Canis lupus ZDHHC13 (Palmitoyltransferase) [J9P5M3]

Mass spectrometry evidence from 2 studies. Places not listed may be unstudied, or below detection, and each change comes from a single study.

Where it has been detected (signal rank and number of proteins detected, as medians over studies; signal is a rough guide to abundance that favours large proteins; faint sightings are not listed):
- endothelial colony-forming cells; no. 4500 of 7200 (1 study)

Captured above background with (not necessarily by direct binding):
- claudin 1 pull-down vs GFP alone — anti-GFP pull-downs from MDCK-C7 cells expressing tagged human claudins or GFP — quantified only in Claudin 1 (n=4)
- claudin 18.1 pull-down vs GFP alone — anti-GFP pull-downs from MDCK-C7 cells expressing tagged human claudins or GFP — quantified only in Claudin 18.1 (n=4)
- claudin 2 pull-down vs GFP alone — anti-GFP pull-downs from MDCK-C7 cells expressing tagged human claudins or GFP — quantified only in Claudin 2 (n=4)